TPL Protein TOPLESS in Arabidopsis thaliana

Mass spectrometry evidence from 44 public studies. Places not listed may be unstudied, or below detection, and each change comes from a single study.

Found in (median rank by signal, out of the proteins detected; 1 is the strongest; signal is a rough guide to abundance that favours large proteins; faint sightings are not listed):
- seed | #770 of 7800 (1 study)
- cultured cells | #650 of 5100 (2 studies, 470 to 830)
- leaf epidermis (Arabidopsis thaliana with Fusarium graminearum) | #560 of 3600 (1 study)
- embryo | #540 of 1900 (1 study)
- leaf epidermis | #760 of 3700 (1 study)
- cell suspension culture | #1000 of 4800 (1 study)
- whole plant | #1100 of 4500 (4 studies, 850 to 2900)
- root | #1500 of 6600 (5 studies, 680 to 1800)
- seedling | #1400 of 4700 (11 studies, middle half 1100 to 1900)
- rosette | #1200 of 3100 (4 studies, 780 to 3800)
- leaf | #1200 of 3000 (6 studies, 720 to 2300)
- mature pollen | #1500 of 3700 (1 study)
- seedling (Arabidopsis thaliana with Actinacidiphila bryophytorum) | #1400 of 2400 (1 study)
- shoot | #2200 of 5200 (4 studies, 1500 to 3600)
- seedling (Arabidopsis thaliana with Actinacidiphila cocklensis) | #1500 of 2400 (1 study)

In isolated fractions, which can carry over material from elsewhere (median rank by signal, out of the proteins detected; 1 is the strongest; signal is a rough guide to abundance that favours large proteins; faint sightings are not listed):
- inflorescence, nuclei-enriched extract | #870 of 3200 (1 study)

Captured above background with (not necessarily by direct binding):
- nuclear TurboID-YFP-NLS vs wild type, both with 50 µM biotin for 3 h [streptavidin pull-downs from 5-day-old Arabidopsis thaliana seedlings]: 3.3-fold (n=3)
- GBPL3-TurboID-3HA pull-down vs wild-type control pull-down [streptavidin pull-downs from biotin-treated 7-day-old Arabidopsis thaliana seedlings]: quantified only in GBPL3 bait (n=2)
- U1 snRNA pull-down vs lacZ control oligonucleotide [formaldehyde-crosslinked seedlings of Arabidopsis thaliana, snRNA pull-downs with biotinylated antisense oligonucleotides]: quantified only in U1 snRNA (n=3)
- VRN1-FLAG line #37 IP vs IP in wild type without the transgene [anti-FLAG immunoprecipitates from crosslinked nuclei of Arabidopsis thaliana seedlings]: 3.7-fold (n=2)
- RGA-TurboID pull-down vs GFP-TurboID control [streptavidin pull-downs from Arabidopsis thaliana seedlings expressing RGA-TurboID vs streptavidin pull-downs from Arabidopsis thaliana seedlings expressing GFP-TurboID]: 7.8-fold (n=3)
- CHR4 pull-down vs YFP alone [GFP-trap pull-downs from nuclei of Arabidopsis thaliana shoot tissue]: 15-fold (n=3)

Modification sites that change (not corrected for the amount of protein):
- K102 ubiquitination (K-ε-GG) (Q94AI7): dexamethasone (10 µM, 6 h, VND7 induction) vs mock, in VND7-VP16-GR line [10-day-old Arabidopsis thaliana seedlings]: 2.3-fold lower (n=4)